**Saccharomyces cerevisiae Large ribosomal subunit protein eL36B (RPL36B) [O14455]**

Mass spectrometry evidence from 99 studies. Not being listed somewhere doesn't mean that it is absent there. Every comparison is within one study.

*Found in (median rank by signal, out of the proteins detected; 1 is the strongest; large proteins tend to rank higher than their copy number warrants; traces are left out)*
- cultured cells  no. 180 of 2800 (84 studies, middle half 83 to 400)
- meiotic cells  no. 230 of 2600 (1 study)
- yeast bread (Triticum aestivum with Saccharomyces cerevisiae)  no. 240 of 1400 (1 study)

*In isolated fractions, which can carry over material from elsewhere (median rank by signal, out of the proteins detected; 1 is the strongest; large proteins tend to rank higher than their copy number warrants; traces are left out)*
- cultured cells, nucleus  no. 58 of 3300 (1 study)
- cultured cells, 78,000 g pellet  no. 62 of 2800 (1 study)
- cultured cells, 24,000 g pellet  no. 75 of 3400 (1 study)
- cultured cells, 12,000 g pellet  no. 79 of 3600 (1 study)
- cultured cells, 6,000 g pellet  no. 110 of 4000 (1 study)
- cultured cells, 1,000 g pellet  no. 120 of 3900 (1 study)
- cultured cells, cytosol  no. 100 of 2600 (1 study)
- cultured cells, 3,000 g pellet  no. 140 of 3900 (1 study)
- cultured cells, insoluble fraction  no. 91 of 1700 (2 studies, 74 to 110)
- cultured cells, size-exclusion fraction 6 (high molecular weight)  no. 57 of 580 (1 study)
- cultured cells, size-exclusion fraction 5 (high molecular weight)  no. 59 of 610 (1 study)
- cultured cells, ribosomes  no. 110 of 1900 (1 study)
- cultured cells, soluble fraction  no. 120 of 2000 (4 studies, 110 to 310)
- cultured cells, vacuoles  no. 240 of 2000 (2 studies, 140 to 340)
- cultured cells, vacuolar membrane  no. 290 of 2600 (1 study)
- cultured cells, heavy polysome fraction F5  no. 170 of 680 (1 study)
- cultured cells, chromatin  no. 470 of 4300 (2 studies, 140 to 800)
- cultured cells, polysome fraction F2 (disomes)  no. 240 of 920 (1 study)
- cultured cells, pellet fraction (high molecular weight complexes)  no. 240 of 830 (1 study)
- cultured cells, crude membranes  no. 600 of 3500 (1 study)
- cultured cells, carbonate-washed membranes  no. 780 of 2900 (1 study)

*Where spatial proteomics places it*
- ribosome  yeast cells

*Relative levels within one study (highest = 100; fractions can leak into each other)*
- fractions of cultured cells: crude membranes 100, carbonate-washed membranes 84, whole 47, ER membranes, Rtn1 immunoisolation 23
- fractions of cultured cells: 100 kDa filter retentate 100, 50 kDa filter retentate 1, 30 kDa filter retentate 1
- fractions of cultured cells: 78,000 g pellet 100, 24,000 g pellet 37, cytosol 27, 12,000 g pellet 21, down to 6,000 g pellet 15

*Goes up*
- 0.45 mM H2O2 (15 min) vs untreated, monosome fraction [sucrose gradient fractions of formaldehyde-crosslinked cytoplasmic extracts from Saccharomyces cerevisiae BY4741 cells]: 3.2x (n=4)
- 10 mM 3-AT (15 min) vs untreated, monosome fraction [sucrose gradient fractions of formaldehyde-crosslinked cytoplasmic extracts from Saccharomyces cerevisiae BY4741 cells]: 12x (n=4)
- 2 h recovery vs YPE growth, wild type [Saccharomyces cerevisiae cells]: 1.6x (n=3)

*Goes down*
- tunicamycin (4 h) vs untreated, in rpn4 deletion cells [wild-type Saccharomyces cerevisiae cells grown in SCD medium]: 3.1x (n=4)
- 42 °C for 60 min vs 25 °C, Hsf1-depleted Msn2/4-deleted cells [Saccharomyces cerevisiae cells]: 2.8x (n=3)
- 10 h vs 0 h in sporulation medium [diploid SK1 budding yeast cells]: 1.6x (n=3)
- 8 mM DTT (2 h) vs untreated [whole-cell homogenate of Saccharomyces cerevisiae (strain SSY122) cells grown in SCD medium]: 2.3x (n=3)
- 2 ug/ml tunicamycin (3 h) vs untreated [whole-cell homogenate of Saccharomyces cerevisiae (strain SSY122) cells grown in SCD medium]: 1.5x (n=3)
- ethanol vs glucose as carbon source, wild type [Saccharomyces cerevisiae cells]: 1.6x (n=4)

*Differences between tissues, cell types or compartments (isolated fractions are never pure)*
- pellet vs supernatant fraction, unstressed [high-speed sedimentation fractions of cross-linked lysate of Saccharomyces cerevisiae cells expressing Myc-tagged Tpk3]: 3.3x lower (n=3)